At5g65910, BSD domain-containing protein, Arabidopsis thaliana

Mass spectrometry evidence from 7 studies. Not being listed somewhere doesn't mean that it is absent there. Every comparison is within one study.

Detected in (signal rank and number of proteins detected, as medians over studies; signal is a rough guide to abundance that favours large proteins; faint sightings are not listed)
• leaf: rank 1800 of 4300 (1 study)
• seedling: rank 2600 of 5900 (2 studies, 2500 to 2800)
• whole plant: rank 4200 of 10000 (1 study)

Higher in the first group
• Arabidopsis thaliana Col-0 plants | carbon starvation vs control with carbon | quantified only in carbon starvation (n=4)
• Arabidopsis thaliana Col-0 plants | nitrogen starvation vs control with nitrogen | 1.9-fold (n=4)
• Arabidopsis thaliana plants | nitrogen starvation vs control with nitrogen, in atg5 knockout | 2.6-fold (n=4)
• Arabidopsis thaliana plants | carbon starvation vs control with carbon, in atg7 knockout | 1.7-fold (n=4)
• Arabidopsis thaliana plants | carbon starvation vs control with carbon, in atg8 nine-gene mutant | 1.6-fold (n=4)

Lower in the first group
• whole seedlings of Arabidopsis thaliana Col-0 grown 3 days in the dark | 24 h white light vs 0 h (etiolated) | 1.8-fold (n=3)
• whole seedlings of Arabidopsis thaliana Col-0 grown 3 days in the dark | 48 h white light vs 0 h (etiolated) | 2.3-fold (n=3)
• whole seedlings of Arabidopsis thaliana Col-0 grown 3 days in the dark | 72 h white light vs 0 h (etiolated) | 2.2-fold (n=3)
• whole seedlings of Arabidopsis thaliana Col-0 grown 3 days in the dark | 96 h white light vs 0 h (etiolated) | 1.9-fold (n=3)

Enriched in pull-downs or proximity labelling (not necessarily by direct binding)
• streptavidin pull-downs from roots of Arabidopsis thaliana seedlings fed biotin | CASP1-TurboID vs plasma membrane TurboID (SYP122) | quantified only in CASP1-TurboID (n=3)
• miniTurbo proximity-labelling pull-downs from Arabidopsis thaliana seedlings | NRL5-miniTurbo pull-down vs promoter-only YFP-miniTurbo, both on control plates | 85-fold (n=6)